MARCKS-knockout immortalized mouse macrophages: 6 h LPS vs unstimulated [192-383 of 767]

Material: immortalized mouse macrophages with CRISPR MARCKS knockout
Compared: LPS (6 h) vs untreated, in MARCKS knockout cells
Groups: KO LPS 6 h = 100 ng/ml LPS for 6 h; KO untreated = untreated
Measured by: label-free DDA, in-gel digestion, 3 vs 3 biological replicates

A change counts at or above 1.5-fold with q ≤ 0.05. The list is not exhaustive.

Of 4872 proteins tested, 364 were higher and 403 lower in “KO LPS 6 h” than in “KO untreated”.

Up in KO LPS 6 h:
Cpd (Carboxypeptidase D): 2.9×
Fdx1 (Adrenodoxin, mitochondrial): 2.9×
Sp110 (Sp110 nuclear body protein): 2.9×
Baz1a (Bromodomain adjacent to zinc finger domain protein 1A): 2.9×
Rigi (Antiviral innate immune response receptor RIG-I): 2.9×
Mafg (Transcription factor MafG): 2.8×
Rpl24 (Large ribosomal subunit protein eL24): 2.8×
Gpr84 (G-protein coupled receptor 84): 2.8×
Tmsb4x (Thymosin beta-4): 2.8×
Ptma (Prothymosin alpha): 2.8×
Ppm1b (Protein phosphatase 1B): 2.8×
Cdc20 (Cell division cycle protein 20 homolog): 2.8×
Mlkl (Mixed lineage kinase domain-like protein): 2.8×
Dctpp1 (dCTP pyrophosphatase 1): 2.8×
Isg20l2 (Interferon-stimulated 20 kDa exonuclease-like 2): 2.8×
Hmga1 (High mobility group protein HMG-I/HMG-Y): 2.8×
Prkrip1 (PRKR-interacting protein 1): 2.7×
Reep5 (Receptor expression-enhancing protein 5): 2.7×
Hypk (Huntingtin-interacting protein K): 2.7×
Nipsnap1 (Protein NipSnap homolog 1): 2.7×
Marcksl1 (MARCKS-related protein): 2.7×
Ric8a (Chaperone Ric-8A): 2.6×
Chd1 (Chromodomain-helicase-DNA-binding protein 1): 2.6×
Eif1ad (Probable RNA-binding protein EIF1AD): 2.6×
Sars2 (Serine--tRNA ligase, mitochondrial): 2.6×
Rpl23a (Large ribosomal subunit protein uL23): 2.6×
Fxr2 (RNA-binding protein FXR2): 2.6×
Nufip1 (FMR1-interacting protein NUFIP1): 2.6×
Rilpl2 (RILP-like protein 2): 2.6×
Rps29 (Small ribosomal subunit protein uS14): 2.5×
Bcat1 (Branched-chain-amino-acid aminotransferase, cytosolic): 2.5×
Esf1 (ESF1 homolog): 2.5×
Atp5pf (ATP synthase peripheral stalk subunit F6, mitochondrial): 2.5×
Hddc2 (5'-deoxynucleotidase HDDC2): 2.5×
Setd1a (Histone-lysine N-methyltransferase SETD1A): 2.5×
Tnf (Tumor necrosis factor): 2.5×
Pphln1 (Periphilin-1): 2.5×
Polr2f (DNA-directed RNA polymerases I, II, and III subunit RPABC2): 2.4×
Rpl29 (Large ribosomal subunit protein eL29): 2.4×
Rsad2 (S-adenosylmethionine-dependent nucleotide dehydratase RSAD2): 2.4×
Cnot11 (CCR4-NOT transcription complex subunit 11): 2.4×
Rmnd5a (E3 ubiquitin-protein ligase RMND5A): 2.3×
Vps51 (Vacuolar protein sorting-associated protein 51 homolog): 2.3×
Rps26 (Small ribosomal subunit protein eS26): 2.3×
Pdrg1 (p53 and DNA damage-regulated protein 1): 2.3×
Exosc6 (Exosome complex component MTR3): 2.3×
Cebpb (CCAAT/enhancer-binding protein beta): 2.3×
Lancl2 (LanC-like protein 2): 2.3×
Szrd1 (SUZ RNA-binding domain-containing): 2.3×
Golga7 (Golgin subfamily A member 7): 2.3×
Atp6ap2 (Renin receptor): 2.3×
Yrdc (Threonylcarbamoyl-AMP synthase): 2.3×
Trpc4ap (Short transient receptor potential channel 4-associated protein): 2.3×
Selenos (Selenoprotein S): 2.3×
Chaf1b (Chromatin assembly factor 1 subunit B): 2.3×
Tmem176b (Transmembrane protein 176B): 2.3×
Srp19 (Signal recognition particle 19 kDa protein): 2.3×
Znf207 (BUB3-interacting and GLEBS motif-containing protein ZNF207): 2.2×
Rplp1 (Large ribosomal subunit protein P1): 2.2×
Naa40 (N-alpha-acetyltransferase 40): 2.2×
Lin7c (Protein lin-7 homolog C): 2.2×
Cggbp1 (CGG triplet repeat-binding protein 1): 2.2×
Znrd2 (Protein ZNRD2): 2.2×
Ndufs6 (NADH dehydrogenase [ubiquinone] iron-sulfur protein 6, mitochondrial): 2.2×
Aar2 (Protein AAR2 homolog): 2.2×
Trex1 (Three-prime repair exonuclease 1): 2.2×
Naa20 (N-alpha-acetyltransferase 20): 2.2×
Lrrc25 (Leucine-rich repeat-containing protein 25): 2.2×
Taf9 (Transcription initiation factor TFIID subunit 9): 2.1×
Ifitm3 (Interferon-induced transmembrane protein 3): 2.1×
Cwc15 (Spliceosome-associated protein CWC15 homolog): 2.1×
Nfkb2 (Nuclear factor NF-kappa-B p100 subunit): 2.1×
Clasp1 (CLIP-associating protein 1): 2.1×
Nol7 (U3 small nucleolar RNA-associated protein NOL7): 2.1×
Tnfaip2 (Tumor necrosis factor alpha-induced protein 2): 2.1×
Ilkap (Integrin-linked kinase-associated serine/threonine phosphatase 2C): 2.1×
Mapkapk2 (MAP kinase-activated protein kinase 2): 2.1×
Rpl32 (Large ribosomal subunit protein eL32): 2.1×
Ubl4a (Ubiquitin-like protein 4A): 2.1×
Slc38a2 (Sodium-coupled neutral amino acid symporter 2): 2.1×
Spi1 (Transcription factor PU.1): 2.1×
Ube2c (Ubiquitin-conjugating enzyme E2 C): 2.1×
Ciao2b (Cytosolic iron-sulfur assembly component 2B): 2.1×
Eny2 (Transcription and mRNA export factor ENY2): 2.1×
Alg3 (Dol-P-Man:Man(5)GlcNAc(2)-PP-Dol alpha-1,3-mannosyltransferase): 2.1×
Pdcd5 (Programmed cell death protein 5): 2.1×
Poglut2 (Protein O-glucosyltransferase 2): 2.1×
Nit1 (Deaminated glutathione amidase): 2×
Plekha2 (Pleckstrin homology domain-containing family A member 2): 2×
Uck2 (Uridine-cytidine kinase 2): 2×
Gnl3l (Guanine nucleotide-binding protein-like 3-like protein): 2×
Cetn2 (Centrin-2): 2×
Gtf2h2 (General transcription factor IIH subunit 2): 2×
Stmn1 (Stathmin): 2×
Rpl17 (Large ribosomal subunit protein uL22): 2×
Orc4 (Origin recognition complex subunit 4): 2×

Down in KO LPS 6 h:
P2rx7 (P2X purinoceptor 7): 2.6×
Glb1 (Beta-galactosidase): 2.6×
Adss1 (Adenylosuccinate synthetase isozyme 1): 2.6×
Atad2 (ATPase family AAA domain-containing protein 2): 2.6×
Rbm28 (RNA-binding protein 28): 2.5×
Ncor1 (Nuclear receptor corepressor 1): 2.5×
Selenbp1 (Methanethiol oxidase): 2.5×
Arl1 (ADP-ribosylation factor-like protein 1): 2.5×
Eml2 (Echinoderm microtubule-associated protein-like 2): 2.5×
Vat1 (Synaptic vesicle membrane protein VAT-1 homolog): 2.5×
Cybc1 (Cytochrome b-245 chaperone 1): 2.5×
Strn4 (Striatin-4): 2.5×
Rock2 (Rho-associated protein kinase 2): 2.5×
Dok3 (Docking protein 3): 2.5×
Arhgap25 (Rho GTPase-activating protein 25): 2.5×
Saraf (Store-operated calcium entry-associated regulatory factor): 2.5×
Kif22 (Kinesin-like protein KIF22): 2.4×
Sae1 (SUMO-activating enzyme subunit 1): 2.4×
Apool (MICOS complex subunit Mic27): 2.4×
Myo1f (Unconventional myosin-If): 2.4×
Plin3 (Perilipin-3): 2.4×
Prkci (Protein kinase C iota type): 2.4×
Rusf1 (RUS family member 1): 2.4×
Abcd2 (ATP-binding cassette sub-family D member 2): 2.4×
Man2c1 (Alpha-mannosidase 2C1): 2.4×
Acox3 (Peroxisomal acyl-coenzyme A oxidase 3): 2.4×
Pgm2l1 (Glucose 1,6-bisphosphate synthase): 2.4×
Fip1l1 (Pre-mRNA 3'-end-processing factor FIP1): 2.4×
Anxa4 (Annexin A4): 2.4×
Anxa2 (Annexin A2): 2.4×
Maoa (Amine oxidase [flavin-containing] A): 2.4×
Lman2l (VIP36-like protein): 2.4×
Ankrd52 (Serine/threonine-protein phosphatase 6 regulatory ankyrin repeat subunit C): 2.3×
Cnot10 (CCR4-NOT transcription complex subunit 10): 2.3×
Rabl6 (Rab-like protein 6): 2.3×
Vdac3 (Non-selective voltage-gated ion channel VDAC3): 2.3×
Cep55 (Centrosomal protein of 55 kDa): 2.3×
Sphk2 (Sphingosine kinase 2): 2.3×
Mtatp8 (ATP synthase F(0) complex subunit 8): 2.3×
Psmc4 (26S proteasome regulatory subunit 6B): 2.3×
Nfatc2 (Nuclear factor of activated T-cells, cytoplasmic 2): 2.3×
Abl2 (Tyrosine-protein kinase ABL2): 2.2×
Lyplal1 (Lysophospholipase-like protein 1): 2.2×
Galnt2 (Polypeptide N-acetylgalactosaminyltransferase 2): 2.2×
Acot2 (Acyl-coenzyme A thioesterase 2, mitochondrial): 2.2×
Alox5ap (Arachidonate 5-lipoxygenase-activating protein): 2.2×
Eci2 (Enoyl-CoA delta isomerase 2): 2.2×
Etfdh (Electron transfer flavoprotein-ubiquinone oxidoreductase, mitochondrial): 2.2×
Tp53rkb (EKC/KEOPS complex subunit Tp53rkb): 2.2×
Nt5c2 (Cytosolic purine 5'-nucleotidase): 2.2×
Strap (Serine-threonine kinase receptor-associated protein): 2.2×
Otud7b (OTU domain-containing protein 7B): 2.2×
Ctsd (Cathepsin D): 2.2×
Nherf1 (Na(+)/H(+) exchange regulatory cofactor NHE-RF1): 2.2×
Mfsd5 (Molybdate-anion transporter): 2.1×
Rps6ka5 (Ribosomal protein S6 kinase alpha-5): 2.1×
Cdan1 (Codanin-1): 2.1×
Man1b1 (Endoplasmic reticulum mannosyl-oligosaccharide 1,2-alpha-mannosidase): 2.1×
Thtpa (Thiamine-triphosphatase): 2.1×
Cat (Catalase): 2.1×
Aldoc (Fructose-bisphosphate aldolase C): 2.1×
Lgals3 (Galectin-3): 2.1×
Adh5 (Alcohol dehydrogenase class-3): 2.1×
Tmlhe (Trimethyllysine dioxygenase, mitochondrial): 2.1×
Cd84 (SLAM family member 5): 2.1×
Wnk1 (Serine/threonine-protein kinase WNK1): 2.1×
Ptgr1 (Prostaglandin reductase 1): 2.1×
Ldhb (L-lactate dehydrogenase B chain): 2.1×
Smpdl3a (Cyclic GMP-AMP phosphodiesterase SMPDL3A): 2.1×
Gstp1 (Glutathione S-transferase P 1): 2.1×
Nme1 (Nucleoside diphosphate kinase A): 2.1×
Snx4 (Sorting nexin-4): 2.1×
Mtss1 (Protein MTSS 1): 2.1×
Ccdc25 (Coiled-coil domain-containing protein 25): 2.1×
Cebpz (CCAAT/enhancer-binding protein zeta): 2×
Tspo (Translocator protein): 2×
Acadl (Long-chain specific acyl-CoA dehydrogenase, mitochondrial): 2×
Cope (Coatomer subunit epsilon): 2×
Fadd (FAS-associated death domain protein): 2×
Sacm1l (Phosphatidylinositol-3-phosphatase SAC1): 2×
Wdr48 (WD repeat-containing protein 48): 2×
Ahcyl2 (Putative adenosylhomocysteinase 3): 2×
Tbc1d9b (TBC1 domain family member 9B): 2×
Atp2b1 (Plasma membrane calcium-transporting ATPase 1): 2×
Tgm2 (Protein-glutamine gamma-glutamyltransferase 2): 2×
Gpnmb (Transmembrane glycoprotein NMB): 2×
Eif2ak4 (eIF-2-alpha kinase GCN2): 2×
Acap2 (Arf-GAP with coiled-coil, ANK repeat and PH domain-containing protein 2): 2×
Rab24 (Ras-related protein Rab-24): 2×
Sgpl1 (Sphingosine-1-phosphate lyase 1): 2×
Ak1 (Adenylate kinase isoenzyme 1): 2×
Arhgap45 (Rho GTPase-activating protein 45): 2×
Pla2g15 (Lysosomal phospholipase A and acyltransferase): 2×
Strada (STE20-related kinase adapter protein alpha): 2×
Acadsb (Short/branched chain specific acyl-CoA dehydrogenase, mitochondrial): 2×
Esd (S-formylglutathione hydrolase): 2×